**YKT6 Uncharacterized protein in Gallus gallus**

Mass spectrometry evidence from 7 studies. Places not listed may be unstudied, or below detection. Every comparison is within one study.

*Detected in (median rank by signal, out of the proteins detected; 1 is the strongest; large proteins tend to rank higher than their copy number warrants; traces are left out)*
* chondrogenic micromass culture: rank 1100 of 5900 (1 study)
* embryonic fibroblasts: rank 690 of 2300 (1 study)
* brain: rank 1200 of 6300 (1 study)
* midbrain: rank 1800 of 5800 (1 study)
* bursa of Fabricius (Gallus gallus with Reticuloendotheliosis virus): rank 2500 of 5600 (1 study)
* liver: rank 2700 of 5300 (1 study)
* DT40 cells: rank 3200 of 6100 (1 study)

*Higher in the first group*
* day 15 vs day 1 of chondrogenic culture, in chondrogenic micromass cultures from chicken embryonic limb bud chondroprogenitor cells: 2-fold (n=3)
* day 6 vs day 1 of chondrogenic culture, in chondrogenic micromass cultures from chicken embryonic limb bud chondroprogenitor cells: 2-fold (n=3)